## Proteins from mouse CD4+ T cells captured by PI(4,5)P2 beads compared with lipid-free control beads

Mouse CD4+ T cells were lysed, and the lysate was incubated with beads carrying phosphatidylinositol 4,5-bisphosphate or with control beads without lipid. Bound proteins were identified by label-free mass spectrometry. PI(4,5)P2 is the most abundant phosphoinositide of the plasma membrane. It anchors and regulates many cytoskeletal and membrane-linker proteins, mostly through PH domains and polybasic stretches.

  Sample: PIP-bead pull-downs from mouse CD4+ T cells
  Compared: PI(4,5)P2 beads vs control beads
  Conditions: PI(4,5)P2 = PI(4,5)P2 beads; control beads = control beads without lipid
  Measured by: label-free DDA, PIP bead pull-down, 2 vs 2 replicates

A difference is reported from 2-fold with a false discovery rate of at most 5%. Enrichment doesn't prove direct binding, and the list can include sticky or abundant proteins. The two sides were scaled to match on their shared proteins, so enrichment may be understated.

Of 247 proteins compared, 30 were enriched.

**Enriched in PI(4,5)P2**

| gene name | protein name | fold change | replicates agreeing | q |
| --- | --- | --- | --- | --- |
| Sptbn1 | Spectrin beta chain, non-erythrocytic 1 | 45-fold | 2/2 | 0.002 |
| Sptan1 | Spectrin alpha chain, non-erythrocytic 1 | 25-fold | 2/2 | 0.002 |
| Myo1e | Unconventional myosin-Ie | 15-fold | 2/2 | 0.02 |
| Myo1c | Unconventional myosin-Ic | 14-fold | 2/2 | 0.009 |
| Capza2 | F-actin-capping protein subunit alpha-2 | 12-fold | 2/2 | 0.01 |
| Calm3 | Calmodulin-3 | 8.8-fold | 2/2 | 0.02 |
| Myo1g | Unconventional myosin-Ig | 8.4-fold | 2/2 | 0.02 |
| Myo18a | Unconventional myosin-XVIIIa | 8.3-fold | 2/2 | 0.04 |
| Fbl | rRNA 2'-O-methyltransferase fibrillarin | 7.3-fold | 2/2 | 0.04 |
| Actr3 | Actin-related protein 3 | 7.3-fold | 2/2 | 0.04 |
| Hnrnpl | Heterogeneous nuclear ribonucleoprotein L | 7.2-fold | 2/2 | 0.02 |
| Nme2 | Nucleoside diphosphate kinase B | 6.9-fold | 2/2 | 0.03 |
| Iqgap1 | Ras GTPase-activating-like protein IQGAP1 | 6.4-fold | 2/2 | 0.02 |
| Actb | Actin, cytoplasmic 1 | 6.3-fold | 2/2 | 0.04 |
| Ablim1 | Actin-binding LIM protein 1 | 4.7-fold | 2/2 | 0.02 |
| Aco2 | Aconitate hydratase, mitochondrial | 4.1-fold | 2/2 | 0.04 |
| Capzb | F-actin-capping protein subunit beta | 3.9-fold | 2/2 | 0.04 |
| Xrn2 | 5'-3' exoribonuclease 2 | 3.4-fold | 2/2 | 0.04 |
| Rcc2 | Protein RCC2 | 3.3-fold | 2/2 | 0.05 |
| Raly | RNA-binding protein Raly | 3.3-fold | 2/2 | 0.05 |
| Rps15 | Small ribosomal subunit protein uS19 | 2.3-fold | 2/2 | 0.04 |

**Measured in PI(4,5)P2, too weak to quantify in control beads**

| gene | description | replicates detected |
| --- | --- | --- |
| Slc25a4 | ADP/ATP translocase 1 | 2/2 |
| Rasa3 | Ras GTPase-activating protein 3 | 2/2 |
| Gimap4 | GTPase IMAP family member 4 | 2/2 |
| Tubb4b | Tubulin beta-4B chain | 2/2 |
| Arpc3 | Actin-related protein 2/3 complex subunit 3 | 2/2 |
| Lrch4 | Leucine-rich repeat and calponin homology domain-containing protein 4 | 2/2 |
| Slc25a11 | Mitochondrial 2-oxoglutarate/malate carrier protein | 2/2 |
| Ywhag | 14-3-3 protein gamma | 2/2 |
| Gpi | Glucose-6-phosphate isomerase | 2/2 |

The strongest enrichment is in non-erythroid spectrins, whose beta chain has a PH domain that binds PI(4,5)P2. Class I myosins, capping protein, Arp2/3 subunits and IQGAP1 are also enriched, which points to the membrane-cortex actin machinery. Some enriched proteins are nuclear RNA-binding proteins (fibrillarin, hnRNP L, Raly) or mitochondrial carriers. These may attach to the highly charged lipid headgroup without binding it specifically.